**PYCR1 (Pyrroline-5-carboxylate reductase 1, mitochondrial), Homo sapiens (entries 1 to 228 of 914)**

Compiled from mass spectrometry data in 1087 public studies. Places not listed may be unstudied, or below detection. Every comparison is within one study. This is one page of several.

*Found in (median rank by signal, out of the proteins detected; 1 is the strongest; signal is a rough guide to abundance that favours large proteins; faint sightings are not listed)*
D283 Med cells; #170 of 9600 (1 study)
HepAD38 cells; #120 of 4400 (1 study)
induced hepatocytes; #160 of 5900 (1 study)
ABC-1 cells; #190 of 3300 (1 study)
1411H cells; #160 of 2100 (1 study)
NUGC-4 cells; #170 of 2300 (1 study)
LNCaP cells; #280 of 5000 (8 studies, middle half 240 to 290)
Huh7 cells (Homo sapiens with MERS coronavirus); #330 of 6900 (1 study)
ERα-CALUX cells; #280 of 4700 (1 study)
SK-N-BE(2) cells; #330 of 6600 (2 studies, 300 to 360)
MD55A3 cells; #370 of 7700 (1 study)
RERF-LC-KJ cells; #240 of 3300 (1 study)
A549-ACE2 cells (Homo sapiens with Severe acute respiratory syndrome-related coronavirus); #350 of 5700 (1 study)
LS180 cells; #490 of 11000 (1 study)
HepG2 cells; #380 of 5800 (21 studies, middle half 240 to 540)
SK-N-BE(2) cells (Homo sapiens with Human alphaherpesvirus 3); #380 of 5600 (1 study)
prostate tumor orthograft (Homo sapiens with Mus musculus); #280 of 3000 (1 study)
HMC3 cells; #470 of 8100 (2 studies, 350 to 590)
OPM-2 cells; #480 of 8100 (1 study)
MKL-1 cells (Homo sapiens with Merkel cell polyomavirus); #330 of 3900 (1 study)
LP-1 cells; #480 of 8100 (1 study)
prostate cancer organoids; #450 of 7100 (1 study)
HD-MB03 cells; #360 of 4300 (2 studies, 310 to 410)
NUGC cells; #260 of 2200 (1 study)
pancreas; #410 of 4500 (5 studies, 370 to 3300)
H441 cells; #550 of 7600 (3 studies, 180 to 620)
C3A cells; #370 of 3400 (1 study)
92-1 cells; #340 of 2900 (1 study)
cultured cancer cells; #600 of 8300 (1 study)
colon cancer cells; #520 of 6100 (1 study)
HMy2.C1R cells; #580 of 7700 (1 study)
HFFF2 cells; #540 of 6700 (1 study)
bronchial epithelial cells (Homo sapiens with Severe acute respiratory syndrome-related coronavirus); #490 of 5400 (1 study)
Merkel cell carcinoma xenograft tumor (Homo sapiens with Mus musculus); #710 of 11000 (1 study)
SW620 cells; #490 of 5000 (6 studies, 370 to 730)
Huh7 cells (Homo sapiens with SARS coronavirus); #560 of 6500 (1 study)
bronchial epithelial cells (Homo sapiens with Severe acute respiratory syndrome coronavirus 2); #520 of 5400 (1 study)
NCI-H660 cells; #690 of 9500 (1 study)
pluripotent stem cells; #540 of 5600 (1 study)
JeKo-1 cells; #540 of 5500 (1 study)
A-498 cells; #530 of 5300 (2 studies, 350 to 720)
HCT116 cells; #510 of 4900 (33 studies, middle half 440 to 620)
iPSC-derived midbrain progenitor cells; #600 of 6700 (1 study)
bronchial epithelial cells; #560 of 5500 (1 study)
iPSC-derived skeletal muscle cells; #260 of 1200 (1 study)
H460 cells; #530 of 4800 (2 studies, 420 to 640)
SK-N-BE(2)-C cells; #540 of 4700 (1 study)
SaOS-2 cells; #650 of 7000 (1 study)
naive pluripotent stem cells; #510 of 4300 (1 study)
choroid plexus organoids; #620 of 6300 (1 study)
iPSC-derived cardiac cells; #660 of 6800 (1 study)
iPSC-derived endothelial cells; #660 of 6700 (1 study)
brainstem organoids; #450 of 3000 (1 study)
bone marrow stromal stem cells; #500 of 3700 (1 study)
iPSC-derived cardioids; #560 of 4600 (1 study)
K562 cells; #640 of 5900 (23 studies, middle half 540 to 1200)
lentoid bodies; #780 of 8700 (1 study)
KMS-34 cells; #580 of 4700 (1 study)
patient-derived tumoroids; #690 of 6600 (1 study)
293T cells (Homo sapiens with Severe acute respiratory syndrome coronavirus 2); #750 of 7600 (1 study)
HFFF2 cells (Homo sapiens with Human betaherpesvirus 5); #720 of 6800 (1 study)
SW48 cells; #510 of 3400 (1 study)
KYSE-270 cells; #800 of 8300 (1 study)
OVSAHO cells; #630 of 5000 (1 study)
PeTa cells; #540 of 3700 (1 study)
LS174T cells; #630 of 4700 (2 studies, 380 to 880)
VCaP cells; #730 of 6300 (2 studies, 420 to 1000)
prostate cancer cells; #620 of 4500 (4 studies, 320 to 1300)
HEK293T cells (Homo sapiens with Severe acute respiratory syndrome coronavirus 2); #670 of 5200 (1 study)
proximal tubular epithelial cells; #740 of 6400 (1 study)
COR-L24 cells; #850 of 8500 (1 study)
OMM2.3 cells; #540 of 3300 (1 study)
RH36 cells; #620 of 4300 (1 study)
H4 neuroglioma cells; #560 of 3500 (1 study)
Calu-3 cells; #840 of 7400 (2 studies, 500 to 1200)
astrocytes (Homo sapiens with Severe acute respiratory syndrome coronavirus 2); #730 of 5600 (1 study)
lymphoma cell lines; #940 of 9100 (1 study)
hepatic stellate cells; #790 of 6400 (1 study)
MEG-01 cells; #840 of 7300 (2 studies, 830 to 850)
OE19 cells; #560 of 3200 (1 study)
Ramos cells; #740 of 5500 (4 studies, 490 to 1100)
A549-ACE2 cells; #760 of 5700 (3 studies, 340 to 2100)
astrocytes (Homo sapiens with Human immunodeficiency virus 1 with Severe acute respiratory syndrome coronavirus 2); #750 of 5600 (1 study)
NCI-H23 cells; #790 of 6100 (2 studies, 550 to 1000)
LNCaP AI cells; #830 of 6700 (1 study)
lung; #840 of 6700 (4 studies, 770 to 3700)
trophectoderm-like cells; #950 of 8600 (1 study)
MDA-MB-415 cells; #650 of 4000 (1 study)
SNU-387 cells; #820 of 6300 (2 studies, 590 to 1000)
cardiac microtissue; #600 of 3300 (1 study)
astrocytes; #720 of 4800 (2 studies, 560 to 880)
HUVEC-CS cells; #800 of 5900 (1 study)
SU.86.86 cells; #930 of 7900 (1 study)
U2OS cells; #730 of 4800 (20 studies, middle half 460 to 860)
Huh7 cells (Homo sapiens with Severe acute respiratory syndrome coronavirus 2); #800 of 5900 (2 studies, 450 to 1200)
KM12SM cells; #860 of 6700 (1 study)
A549-ACE2 cells (Homo sapiens with Severe acute respiratory syndrome coronavirus 2); #800 of 5700 (3 studies, 330 to 2300)
SW480 and SW620 cells; #650 of 3700 (1 study)
HT-29 cells; #910 of 7100 (6 studies, 460 to 2000)
WaGa cells (Homo sapiens with Merkel cell polyomavirus); #700 of 4200 (1 study)
VL-17A cells; #860 of 6100 (1 study)
UPMM3 cells; #630 of 3200 (1 study)
786-O cells; #380 of 1200 (2 studies, 72 to 690)
SK-N-SH cells; #640 of 3300 (1 study)
pancreatic cancer cells; #930 of 7000 (2 studies, 650 to 1200)
KM12C cells; #930 of 6800 (1 study)
NB1 cells; #1000 of 8300 (2 studies, 750 to 1300)
bone marrow-derived mesenchymal stromal cells; #290 of 650 (1 study)
Huh7 cells; #970 of 7200 (11 studies, middle half 430 to 1100)
OVCAR-3 cells; #980 of 7300 (3 studies, 610 to 1100)
OE33 cells; #770 of 4600 (2 studies, 640 to 900)
SW1463 cells; #1100 of 8600 (1 study)
neuroblastoma cells; #600 of 2700 (2 studies, 580 to 620)
293T cells; #850 of 5400 (2 studies, 730 to 970)
RD cells; #1000 of 7700 (2 studies, 730 to 1300)
induced pluripotent stem cells; #990 of 7200 (19 studies, middle half 740 to 1200)
iPSC-derived cardiomyocytes; #910 of 6100 (6 studies, 360 to 1400)
LX-2 cells; #1000 of 7300 (2 studies, 770 to 1200)
DU145 cells; #940 of 6200 (2 studies, 930 to 940)
HCC1937 cells; #760 of 4100 (1 study)
BE(2)-C cells; #880 of 5400 (2 studies, 420 to 1300)
NCI-H2030 cells; #960 of 6500 (2 studies, 870 to 1100)
Caco-2 cells; #840 of 4900 (6 studies, 510 to 2600)
QBI-293 cells; #1000 of 7000 (1 study)
RKO cells; #910 of 5600 (8 studies, middle half 730 to 1200)
AMO-1 cells; #760 of 3900 (2 studies, 710 to 820)
Huh-7 Lunet cells; #630 of 2700 (1 study)
T47D cells; #800 of 4300 (8 studies, middle half 600 to 1100)
fibroblasts (Homo sapiens with human cytomegalovirus); #990 of 6600 (1 study)
gastric tumor tissue; #470 of 1500 (1 study)
amniotic fluid cells; #640 of 2700 (1 study)
embryonic stem cells; #1000 of 7100 (6 studies, 400 to 2400)
SH-SY5Y cells; #1000 of 7100 (15 studies, middle half 970 to 1300)
gastric cancer cell lines; #1100 of 7500 (1 study)
MKN45 cells; #610 of 2400 (1 study)
metastatic tumor; #570 of 2100 (1 study)
Huh7 xenograft tumor (Homo sapiens with Mus musculus); #840 of 4400 (1 study)
JHOC-5 cells; #1100 of 6900 (2 studies, 370 to 1700)
SK-N-SH cells (Homo sapiens with West Nile virus); #720 of 3200 (1 study)
SK-N-SH cells (Homo sapiens with Japanese encephalitis virus); #720 of 3200 (1 study)
hepatocyte-like cells; #730 of 3300 (1 study)
differentiated neural progenitor cells; #990 of 5900 (1 study)
BT-474 cells; #980 of 5800 (4 studies, 610 to 1900)
iPSC-derived myoblasts; #980 of 5700 (1 study)
H1299 cells; #1100 of 7300 (3 studies, 740 to 1900)
Calu-3 cells (Homo sapiens with Severe acute respiratory syndrome coronavirus 2); #1100 of 7400 (4 studies, 780 to 1600)
valve interstitial cells; #1100 of 7600 (1 study)
diffuse intrinsic pontine glioma cells; #670 of 2600 (1 study)
low-grade serous ovarian carcinoma cell lines; #970 of 5500 (1 study)
MIA PaCa-2 cells; #940 of 5200 (12 studies, middle half 640 to 1500)
CuFi-5 cells; #800 of 3700 (1 study)
H4 cells; #940 of 5100 (1 study)
SK-MEL-28 cells; #1100 of 7000 (2 studies, 920 to 1300)
neural progenitor cells; #1100 of 6500 (4 studies, 340 to 2400)
Panc-1 cells; #970 of 5300 (9 studies, middle half 630 to 1000)
PEO1 cells; #1100 of 6300 (1 study)
451Lu cells; #840 of 4000 (1 study)
jejunal enteroids; #1100 of 6700 (1 study)
HAP1 cells; #1100 of 7000 (12 studies, middle half 960 to 1400)
brain organoids (Homo sapiens with Oropouche virus); #970 of 5200 (1 study)
MKN cells; #640 of 2200 (1 study)
Caco-2 cells (Homo sapiens with Severe acute respiratory syndrome coronavirus 2); #960 of 5100 (4 studies, 780 to 1100)
bone marrow mesenchymal stromal cells; #940 of 4800 (2 studies, 630 to 1300)
iPSC-derived neurons; #1100 of 6800 (6 studies, 660 to 1500)
intrahepatic cholangiocarcinoma cell lines; #700 of 2700 (1 study)
KGN cells; #870 of 4100 (3 studies, 830 to 1900)
HEK293T cells; #990 of 5300 (41 studies, middle half 680 to 1500)
DLD-1 cells; #840 of 3800 (9 studies, middle half 660 to 870)
blood outgrowth endothelial cells; #1200 of 8300 (1 study)
PSN1 cells; #1300 of 8900 (1 study)
SUIT-2.028 cells; #580 of 1700 (1 study)
SW480 cells; #1100 of 6500 (9 studies, middle half 840 to 1200)
143B cells; #950 of 4500 (1 study)
ChiPS4 cells; #870 of 3900 (1 study)
cerebral organoids; #1000 of 5400 (9 studies, middle half 760 to 1800)
pancreatic duct-like organoids; #1000 of 5200 (2 studies, 940 to 1100)
bladder cancer cell lines; #1000 of 4900 (1 study)
Ewing sarcoma cells; #1200 of 7300 (1 study)
HK-2 cells; #970 of 4600 (2 studies, 630 to 1300)
HEL cells; #1100 of 5500 (1 study)
teratoma; #850 of 3400 (1 study)
mesenchymal stem cells; #1000 of 4800 (4 studies, 310 to 3800)
LNCaP-abl cells; #630 of 1900 (1 study)
1321N1 cells; #1500 of 11000 (1 study)
PLB-985 cells; #1100 of 5900 (1 study)
hTERT-BJ-5ta fibroblasts; #710 of 2300 (1 study)
liver metastasis; #1200 of 7000 (1 study)
trophoblast stem cells; #1100 of 5200 (2 studies, 1000 to 1100)
SK-HEP-1 cells; #890 of 3600 (1 study)
neural stem cells; #1400 of 8400 (2 studies, 1200 to 1600)
22Rv1 cells; #1100 of 5100 (8 studies, middle half 720 to 1700)
endothelial cells; #980 of 4300 (1 study)
breast tumor; #960 of 4100 (7 studies, 420 to 2600)
MEL202 R625G-DEG cells; #1300 of 7900 (1 study)
liver sinusoidal endothelial cells; #1300 of 6800 (1 study)
MCF-7 cells; #1000 of 4600 (30 studies, middle half 660 to 1400)
RC-K8 cells; #1400 of 7800 (1 study)
UPMM2 cells; #840 of 3000 (1 study)
T24 cells; #1200 of 5700 (3 studies, 1100 to 3500)
UPMD2 cells; #870 of 3200 (1 study)
SF188 cells; #820 of 2800 (1 study)
HFF-1 cells (Homo sapiens with Human betaherpesvirus 5); #1100 of 5100 (1 study)
H1792 cells; #840 of 2900 (1 study)
NLF cells; #930 of 3600 (1 study)
HEK293T cells (Homo sapiens with Human immunodeficiency virus 2); #450 of 810 (1 study)
imBMEP-A cells; #950 of 3500 (1 study)
PANC-1 and stellate cell co-culture; #750 of 2200 (1 study)
BT-20 cells; #1200 of 6000 (2 studies, 980 to 1500)
CaOV3 cells; #1100 of 5000 (1 study)
MDA-MB-468 cells; #1200 of 5600 (5 studies, 1000 to 2600)
IMR-32 cells; #910 of 3200 (1 study)
lung tumor; #1100 of 4700 (5 studies, 610 to 2400)
RMG-1 cells; #820 of 2500 (1 study)
enteroids; #1300 of 6300 (1 study)
BEAS-2B cells; #820 of 2500 (1 study)
skeletal muscle organoids; #500 of 920 (1 study)
Ishikawa cells; #1200 of 5400 (2 studies, 1000 to 1400)
coronary artery endothelial cells; #1000 of 3900 (4 studies, 830 to 1200)
iPSC-derived midbrain dopaminergic neurons; #1400 of 6800 (2 studies, 1300 to 1500)
TT cells; #1500 of 8100 (1 study)
NCI-H1650 cells; #980 of 3300 (1 study)
cytotrophoblast progenitor cells; #920 of 2900 (1 study)
KBM-7 cells; #1500 of 7500 (1 study)
A549 cells; #1300 of 6200 (29 studies, middle half 930 to 2300)
HCT-15 cells; #1300 of 5900 (2 studies, 550 to 2100)
LUHMES cells; #1200 of 4700 (2 studies, 770 to 1600)
AC16 cells; #1400 of 6500 (2 studies, 1300 to 1500)
Expi293F cells; #1000 of 3400 (1 study)